== PF3D7_1111000 – NOL1/NOP2/Sun domain family member 4, Plasmodium falciparum ==

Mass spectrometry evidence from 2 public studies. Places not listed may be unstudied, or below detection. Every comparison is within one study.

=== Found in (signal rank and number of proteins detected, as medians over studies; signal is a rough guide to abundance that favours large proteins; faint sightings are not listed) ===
- cultured cells  rank 2200 of 3800 (2 studies, 2000 to 2400)
- gametocytes  rank 2400 of 4300 (1 study)

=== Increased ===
- GID2 knockout vs wild type — Plasmodium falciparum parasites in cultured human red blood cells, whole cell lysate — 1.8-fold (n=5)